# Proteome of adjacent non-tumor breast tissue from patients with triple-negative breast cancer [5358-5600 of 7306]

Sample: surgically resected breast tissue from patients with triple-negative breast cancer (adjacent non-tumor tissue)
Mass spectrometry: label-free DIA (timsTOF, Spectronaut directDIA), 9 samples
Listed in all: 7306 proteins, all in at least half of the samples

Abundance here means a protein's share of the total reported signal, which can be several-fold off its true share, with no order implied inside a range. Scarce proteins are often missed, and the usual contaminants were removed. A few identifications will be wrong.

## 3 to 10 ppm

| gene | accession | protein name |
| --- | --- | --- |
| A0A5C2FXG0 | A0A5C2FXG0 | IGL c1532_light_IGLV1-51_IGLJ2 |
| A0A5C2G0L5 | A0A5C2G0L5 | IGL c2504_light_IGLV2-23_IGLJ3 |
| A0A5C2GNN0 | A0A5C2GNN0 | IG c1082_heavy_IGHV3-9_IGHD5-18_IGHJ4 |
| A0A5C2GXT4 | A0A5C2GXT4 | IG c520_light_IGKV3-11_IGKJ1 |
| A0A5C2GY12 | A0A5C2GY12 | IG c538_light_IGLV6-57_IGLJ3 |
| A0A7S5C2K5 | A0A7S5C2K5 | IGH c2469_heavy_IGHV3-7_IGHD5-12_IGHJ5 |
| A0A7S5C4A8 | A0A7S5C4A8 | IGH c2839_heavy_IGHV4-59B_IGHD3-10_IGHJ5 |
| A0A7S5EW27 | A0A7S5EW27 | IGH c2955_heavy_IGHV1-24_IGHD3-16_IGHJ6 |
| A8KA33 | A8KA33 | cDNA FLJ76690, highly similar to Homo sapiens neuronal protein isoform a mRNA |
| ABCB10 | Q9NRK6 | ATP-binding cassette sub-family B member 10, mitochondrial |
| ADAM9 | Q13443 | Disintegrin and metalloproteinase domain-containing protein 9 |
| AKAP13 | Q12802 | A-kinase anchor protein 13 |
| AKAP8 | O43823 | A-kinase anchor protein 8 |
| AKR7A3 | O95154 | Aldo-keto reductase family 7 member A3 |
| ALKBH5 | Q6P6C2 | RNA demethylase ALKBH5 |
| ANAPC1 | Q9H1A4 | Anaphase-promoting complex subunit 1 |
| ANKIB1 | Q9P2G1 | Ankyrin repeat and IBR domain-containing protein 1 |
| ANTXR2 | A0A7P0TAR4 | ANTXR cell adhesion molecule 2 |
| AQP1 | P29972 | Aquaporin-1 |
| ARAF | P10398 | Serine/threonine-protein kinase A-Raf |
| ARHGAP5 | Q13017 | Rho GTPase-activating protein 5 |
| ARHGEF11 | O15085 | Rho guanine nucleotide exchange factor 11 |
| ARMCX2 | Q7L311 | Armadillo repeat-containing X-linked protein 2 |
| ARPP19 | P56211 | cAMP-regulated phosphoprotein 19 |
| B3GLCT | Q6Y288 | Beta-1,3-glucosyltransferase |
| B3KS61 | B3KS61 | Protein-S-isoprenylcysteine O-methyltransferase |
| B3KST6 | B3KST6 | Trafficking protein particle complex subunit 12 |
| B3KX74 | B3KX74 | Rho guanine nucleotide exchange factor 10-like protein |
| B4DTN0 | B4DTN0 | Retinoblastoma-associated protein |
| B7Z1Q2 | B7Z1Q2 | cDNA FLJ61102, highly similar to Growth-arrest-specific protein 7 |
| B7Z4Q0 | B7Z4Q0 | ADP-ribosylation factor GTPase-activating protein 3 |
| B7Z5V6 | B7Z5V6 | Lysosomal alpha-glucosidase |
| BAIAP2 | I3L4C2 | BAR/IMD domain-containing adapter protein 2 |
| BCKDK | O14874 | Branched-chain alpha-ketoacid dehydrogenase kinase |
| BIRC6 | Q9NR09 | Dual E2 ubiquitin-conjugating enzyme/E3 ubiquitin-protein ligase BIRC6 |
| BMP2K | Q9NSY1 | BMP-2-inducible protein kinase |
| BPI | P17213 | Bactericidal permeability-increasing protein |
| C4orf33 | Q8N1A6 | UPF0462 protein C4orf33 |
| CADPS2 | Q86UW7 | Calcium-dependent secretion activator 2 |
| CCDC134 | Q9H6E4 | Coiled-coil domain-containing protein 134 |
| CCDC92 | Q53HC0 | Coiled-coil domain-containing protein 92 |
| CDC42EP4 | Q9H3Q1 | Cdc42 effector protein 4 |
| CDH2 | P19022 | Cadherin-2 |
| CDH6 | P55285 | Cadherin-6 |
| CERT1 | Q9Y5P4 | Ceramide transfer protein |
| CHMP2B | Q9UQN3 | Charged multivesicular body protein 2b |
| CHMP4A | H0YIN6 | Charged multivesicular body protein 4A |
| CHN1 | P15882 | N-chimaerin |
| CIB1 | Q99828 | Calcium and integrin-binding protein 1 |
| CLCC1 | Q96S66 | Chloride channel CLIC-like protein 1 |
| CLDND1 | A0A0R4J2F2 | Claudin domain-containing protein 1 |
| CLPX | O76031 | ATP-dependent clpX-like chaperone, mitochondrial |
| CMTM6 | Q9NX76 | CKLF-like MARVEL transmembrane domain-containing protein 6 |
| COA6 | Q5JTJ3 | Cytochrome c oxidase assembly factor 6 homolog |
| CPSF2 | Q9P2I0 | Cleavage and polyadenylation specificity factor subunit 2 |
| CR1 | P17927 | Complement receptor type 1 |
| CRTC2 | Q53ET0 | CREB-regulated transcription coactivator 2 |
| CSTF2T | Q9H0L4 | Cleavage stimulation factor subunit 2 tau variant |
| CTPS2 | Q9NRF8 | CTP synthase 2 |
| CUL4A | Q13619 | Cullin-4A |
| CYP7B1 | O75881 | Cytochrome P450 7B1 |
| DCX | O43602 | Neuronal migration protein doublecortin |
| DDR1 | Q08345 | Epithelial discoidin domain-containing receptor 1 |
| DDX50 | Q9BQ39 | ATP-dependent RNA helicase DDX50 |
| DDX56 | Q9NY93 | Probable ATP-dependent RNA helicase DDX56 |
| DDX59 | Q5T1V6 | Probable ATP-dependent RNA helicase DDX59 |
| DEPTOR | Q8TB45 | DEP domain-containing mTOR-interacting protein |
| DHX29 | Q7Z478 | ATP-dependent RNA helicase DHX29 |
| DNASE1L1 | P49184 | Deoxyribonuclease-1-like 1 |
| DOCK10 | Q96BY6 | Dedicator of cytokinesis protein 10 |
| DPY19L3 | Q6ZPD9 | Protein C-mannosyl-transferase DPY19L3 |
| DVL2 | O14641 | Segment polarity protein dishevelled homolog DVL-2 |
| DVL3 | Q92997 | Segment polarity protein dishevelled homolog DVL-3 |
| ELP1 | O95163 | Elongator complex protein 1 |
| EMC7 | Q9NPA0 | Endoplasmic reticulum membrane protein complex subunit 7 |
| EPN2 | O95208 | Epsin-2 |
| EXD2 | Q9NVH0 | Exonuclease 3'-5' domain-containing protein 2 |
| EXOG | Q9Y2C4 | Nuclease EXOG, mitochondrial |
| EXOSC8 | Q96B26 | Exosome complex component RRP43 |
| F7 | P08709 | Coagulation factor VII |
| FAM120B | Q96EK7 | Constitutive coactivator of peroxisome proliferator-activated receptor gamma |
| FAM120C | Q9NX05 | Constitutive coactivator of PPAR-gamma-like protein 2 |
| FAM83H | A0A494C1T9 | Family with sequence similarity 83 member H |
| FAM8A1 | Q9UBU6 | Protein FAM8A1 |
| FIG4 | Q92562 | Polyphosphoinositide phosphatase |
| FLAD1 | Q8NFF5 | FAD synthase |
| FOXK1 | P85037 | Forkhead box protein K1 |
| FRY | Q5TBA9 | Protein furry homolog |
| GALC | P54803 | Galactocerebrosidase |
| GALNT16 | Q8N428 | Polypeptide N-acetylgalactosaminyltransferase 16 |
| GAS6 | Q14393 | Growth arrest-specific protein 6 |
| GCC2 | Q8IWJ2 | GRIP and coiled-coil domain-containing protein 2 |
| GFER | P55789 | FAD-linked sulfhydryl oxidase ALR |
| GFRA1 | P56159 | GDNF family receptor alpha-1 |
| GIMAP1 | Q8WWP7 | GTPase IMAP family member 1 |
| GNB1L | Q9BYB4 | Guanine nucleotide-binding protein subunit beta-like protein 1 |
| GOLGA4 | Q13439 | Golgin subfamily A member 4 |
| GPC4 | O75487 | Glypican-4 |
| HACD4 | Q5VWC8 | Very-long-chain (3R)-3-hydroxyacyl-CoA dehydratase 4 |
| HCFC2 | Q9Y5Z7 | Host cell factor 2 |
| HEMK2 | Q9Y5N5 | Methyltransferase HEMK2 |
| HLA-F | P30511 | HLA class I histocompatibility antigen, alpha chain F |
| IFITM3 | E9PS44 | Interferon induced transmembrane protein 3 |
| IGF2BP2 | Q9Y6M1 | Insulin-like growth factor 2 mRNA-binding protein 2 |
| IGFBP4 | P22692 | Insulin-like growth factor-binding protein 4 |
| IK | Q13123 | Protein Red |
| IPO4 | Q8TEX9 | Importin-4 |
| IQSEC1 | Q6DN90 | IQ motif and SEC7 domain-containing protein 1 |
| ISG20 | Q96AZ6 | Interferon-stimulated gene 20 kDa protein |
| KXD1 | Q9BQD3 | KxDL motif-containing protein 1 |
| LSP1 | P33241 | Lymphocyte-specific protein 1 |
| MAGED1 | Q9Y5V3 | Melanoma-associated antigen D1 |
| MAK16 | Q9BXY0 | Protein MAK16 homolog |
| MAPK12 | P53778 | Mitogen-activated protein kinase 12 |
| MARK2 | Q7KZI7 | Serine/threonine-protein kinase MARK2 |
| MIA2 | Q96PC5 | Melanoma inhibitory activity protein 2 |
| MMP3 | P08254 | Stromelysin-1 |
| MOSPD2 | Q8NHP6 | Motile sperm domain-containing protein 2 |
| MSL3 | Q8N5Y2 | MSL complex subunit 3 |
| MSR1 | P21757 | Macrophage scavenger receptor types I and II |
| MTHFD1L | Q6UB35 | Monofunctional C1-tetrahydrofolate synthase, mitochondrial |
| MTHFR | P42898 | Methylenetetrahydrofolate reductase (NADPH) |
| MTMR9 | Q96QG7 | Myotubularin-related protein 9 |
| NAAA | Q02083 | N-acylethanolamine-hydrolyzing acid amidase |
| NANP | Q8TBE9 | N-acylneuraminate-9-phosphatase |
| NAT1 | P18440 | Arylamine N-acetyltransferase 1 |
| NCBP2 | P52298 | Nuclear cap-binding protein subunit 2 |
| NCBP3 | Q53F19 | Nuclear cap-binding protein subunit 3 |
| NELFA | Q9H3P2 | Negative elongation factor A |
| NIPBL | Q6KC79 | Nipped-B-like protein |
| NOC2L | Q9Y3T9 | Nucleolar complex protein 2 homolog |
| NOL9 | Q5SY16 | Polynucleotide 5'-hydroxyl-kinase NOL9 |
| NOP9 | Q86U38 | Nucleolar protein 9 |
| NR2F2 | P24468 | COUP transcription factor 2 |
| NT5C3A | Q9H0P0 | Cytosolic 5'-nucleotidase 3A |
| NUDT16L1 | Q9BRJ7 | Tudor-interacting repair regulator protein |
| OARD1 | Q9Y530 | ADP-ribose glycohydrolase OARD1 |
| OAS1 | P00973 | 2'-5'-oligoadenylate synthase 1 |
| OTUD6B | Q8N6M0 | Deubiquitinase OTUD6B |
| P4HA1 | P13674 | Prolyl 4-hydroxylase subunit alpha-1 |
| PARD3 | Q8TEW0 | Partitioning defective 3 homolog |
| PARG | Q86W56 | Poly(ADP-ribose) glycohydrolase |
| PBX1 | P40424 | Pre-B-cell leukemia transcription factor 1 |
| PCDH7 | O60245 | Protocadherin-7 |
| PCID2 | Q5JVF3 | PCI domain-containing protein 2 |
| PCM1 | A0A5H1ZRS1 | Pericentriolar material 1 |
| PDE1C | Q14123 | Dual specificity calcium/calmodulin-dependent 3',5'-cyclic nucleotide phosphodiesterase 1C |
| PDE5A | O76074 | cGMP-specific 3',5'-cyclic phosphodiesterase |
| PHF2 | O75151 | Lysine-specific demethylase PHF2 |
| PIEZO1 | Q92508 | Piezo-type mechanosensitive ion channel component 1 |
| POLB | P06746 | DNA polymerase beta |
| PPIP5K2 | O43314 | Inositol hexakisphosphate and diphosphoinositol-pentakisphosphate kinase 2 |
| PPP6R1 | Q9UPN7 | Serine/threonine-protein phosphatase 6 regulatory subunit 1 |
| PPP6R2 | O75170 | Serine/threonine-protein phosphatase 6 regulatory subunit 2 |
| PRF1 | P14222 | Perforin-1 |
| PRKAB2 | O43741 | 5'-AMP-activated protein kinase subunit beta-2 |
| PRMT2 | P55345 | Protein arginine N-methyltransferase 2 |
| PRPF38B | Q5VTL8 | Pre-mRNA-splicing factor 38B |
| PRXL2C | Q7RTV5 | Peroxiredoxin-like 2C |
| PTPN7 | P35236 | Tyrosine-protein phosphatase non-receptor type 7 |
| PYCR1 | P32322 | Pyrroline-5-carboxylate reductase 1, mitochondrial |
| Q59E97 | Q59E97 | Galectin |
| QPCTL | Q9NXS2 | Glutaminyl-peptide cyclotransferase-like protein |
| RAB24 | Q969Q5 | Ras-related protein Rab-24 |
| RARRES1 | P49788 | Retinoic acid receptor responder protein 1 |
| RASSF2 | P50749 | Ras association domain-containing protein 2 |
| RBBP6 | Q7Z6E9 | E3 ubiquitin-protein ligase RBBP6 |
| RBCK1 | Q9BYM8 | RanBP-type and C3HC4-type zinc finger-containing protein 1 |
| RBM17 | Q96I25 | Splicing factor 45 |
| RBM28 | Q9NW13 | RNA-binding protein 28 |
| RBM47 | A0AV96 | RNA-binding protein 47 |
| RDH10 | Q8IZV5 | Retinol dehydrogenase 10 |
| REEP3 | Q6NUK4 | Receptor expression-enhancing protein 3 |
| RETREG2 | Q8NC44 | Reticulophagy regulator 2 |
| RFESD | Q8TAC1 | Rieske domain-containing protein |
| RFLNB | Q8N5W9 | Refilin-B |
| RHBDD2 | Q6NTF9 | Rhomboid domain-containing protein 2 |
| RMC1 | Q96DM3 | Regulator of MON1-CCZ1 complex |
| RND3 | P61587 | Rho-related GTP-binding protein RhoE |
| RNF2 | Q99496 | E3 ubiquitin-protein ligase RING2 |
| RPS29 | P62273 | Small ribosomal subunit protein uS14 |
| RRS1 | Q15050 | Ribosome biogenesis regulatory protein homolog |
| RTN4IP1 | Q8WWV3 | NAD(P)H oxidoreductase RTN4IP1, mitochondrial |
| RUSF1 | Q96GQ5 | RUS family member 1 |
| RWDD4 | Q6NW29 | RWD domain-containing protein 4 |
| SBSPON | Q8IVN8 | Somatomedin-B and thrombospondin type-1 domain-containing protein |
| SDF4 | Q9BRK5 | 45 kDa calcium-binding protein |
| SELENON | Q9NZV5 | Selenoprotein N |
| SELP | P16109 | P-selectin |
| SF3B4 | Q15427 | Splicing factor 3B subunit 4 |
| SHANK3 | Q9BYB0 | SH3 and multiple ankyrin repeat domains protein 3 |
| SLC14A1 | A0A068W6W9 | Urea transporter |
| SLC30A9 | Q6PML9 | Proton-coupled zinc antiporter SLC30A9, mitochondrial |
| SLC33A1 | O00400 | Acetyl-coenzyme A transporter 1 |
| SMARCA1 | B7ZLQ5 | SMARCA1 protein |
| SNED1 | Q8TER0 | Sushi, nidogen and EGF-like domain-containing protein 1 |
| SNX30 | Q5VWJ9 | Sorting nexin-30 |
| SPP2 | Q13103 | Secreted phosphoprotein 24 |
| SQLE | Q14534 | Squalene monooxygenase |
| SRBD1 | Q8N5C6 | S1 RNA-binding domain-containing protein 1 |
| STAG1 | Q8WVM7 | Cohesin subunit SA-1 |
| STAT4 | Q14765 | Signal transducer and activator of transcription 4 |
| STX10 | O60499 | Syntaxin-10 |
| STX3 | Q13277 | Syntaxin-3 |
| TACO1 | Q9BSH4 | Translational activator of cytochrome c oxidase 1 |
| TBC1D5 | Q92609 | TBC1 domain family member 5 |
| TEAD1 | P28347 | Transcriptional enhancer factor TEF-1 |
| TECPR2 | O15040 | Tectonin beta-propeller repeat-containing protein 2 |
| THG1L | Q9NWX6 | Probable tRNA(His) guanylyltransferase |
| TIMM23 | O14925 | Mitochondrial import inner membrane translocase subunit Tim23 |
| TMED3 | Q9Y3Q3 | Transmembrane emp24 domain-containing protein 3 |
| TMEM132A | Q24JP5 | Transmembrane protein 132A |
| TNFAIP8 | O95379 | Tumor necrosis factor alpha-induced protein 8 |
| TOR1B | O14657 | Torsin-1B |
| TRAF6 | Q9Y4K3 | TNF receptor-associated factor 6 |
| TRAPPC2/TRAPPC2B | P0DI81 | Trafficking protein particle complex subunit 2 |
| TRIM16 | O95361 | Tripartite motif-containing protein 16 |
| TRIM3 | O75382 | Tripartite motif-containing protein 3 |
| TRIP11 | Q15643 | Thyroid receptor-interacting protein 11 |
| TTC39B | Q5VTQ0 | Tetratricopeptide repeat protein 39B |
| TXNRD2 | Q9NNW7 | Thioredoxin reductase 2, mitochondrial |
| TYW1 | Q9NV66 | S-adenosyl-L-methionine-dependent tRNA 4-demethylwyosine synthase TYW1 |
| UBE2A | P49459 | Ubiquitin-conjugating enzyme E2 A |
| UBE2G2 | P60604 | Ubiquitin-conjugating enzyme E2 G2 |
| UBXN6 | Q9BZV1 | UBX domain-containing protein 6 |
| UGGT2 | Q9NYU1 | UDP-glucose:glycoprotein glucosyltransferase 2 |
| UNC93B1 | Q9H1C4 | Protein unc-93 homolog B1 |
| USP4 | Q08AK7 | Ubiquitin carboxyl-terminal hydrolase |
| USP48 | Q86UV5 | Ubiquitin carboxyl-terminal hydrolase 48 |
| VLDLR | P98155 | Very low-density lipoprotein receptor |
| VMA22 | Q96NT0 | Vacuolar ATPase assembly protein VMA22 |
| VNN1 | O95497 | Pantetheinase |
| WDR4 | P57081 | tRNA (guanine-N(7)-)-methyltransferase non-catalytic subunit WDR4 |
| WDR55 | Q9H6Y2 | WD repeat-containing protein 55 |
| WDR7 | Q9Y4E6 | WD repeat-containing protein 7 |
| XDH | P47989 | Xanthine dehydrogenase/oxidase |
| XPO4 | Q9C0E2 | Exportin-4 |
| YIF1B | Q5BJH7 | Protein YIF1B |
| YIPF6 | Q96EC8 | Protein YIPF6 |
| YTHDF3 | Q7Z739 | YTH domain-containing family protein 3 |
| ZDHHC20 | Q5W0Z9 | Palmitoyltransferase ZDHHC20 |
| ZFAND1 | Q8TCF1 | AN1-type zinc finger protein 1 |
| ZSWIM8 | A7E2V4 | Zinc finger SWIM domain-containing protein 8 |